## prrA DNA-binding response regulator PrrA, Mycolicibacterium smegmatis

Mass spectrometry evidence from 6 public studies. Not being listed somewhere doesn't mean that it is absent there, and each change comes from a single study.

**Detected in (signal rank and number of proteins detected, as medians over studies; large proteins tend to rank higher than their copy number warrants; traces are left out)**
• cultured cells — #540 of 3200 (6 studies, 340 to 920)

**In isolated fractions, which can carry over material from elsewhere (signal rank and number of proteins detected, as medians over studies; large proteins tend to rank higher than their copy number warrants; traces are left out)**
• cultured cells, ribosomes — #310 of 3100 (1 study)

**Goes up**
• heat shock 45 °C for 3 h vs 37 °C, wild type — Mycolicibacterium smegmatis MC2 155 cultures grown in 7H9 medium — 1.6-fold (n=3)